**Gallus gallus Rho guanine nucleotide exchange factor 7 (ARHGEF7) [A0A3Q2TZR1]**

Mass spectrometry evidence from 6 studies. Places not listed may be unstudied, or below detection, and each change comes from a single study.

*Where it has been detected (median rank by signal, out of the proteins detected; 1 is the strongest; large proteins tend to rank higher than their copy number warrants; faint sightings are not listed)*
  brain [#1600 of 6300 (1 study)]
  skeletal muscle [#690 of 1000 (1 study)]
  chondrogenic micromass culture [#2800 of 5900 (1 study)]
  midbrain [#3400 of 5800 (1 study)]
  bursa of Fabricius (Gallus gallus with Reticuloendotheliosis virus) [#3700 of 5600 (1 study)]

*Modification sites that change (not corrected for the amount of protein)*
  S497 phosphorylation (A0A3Q2TZR1): chicken embryos (blastoderm) | 4 h incubation at 37.8 °C vs diapause | 1.9-fold higher (n=3)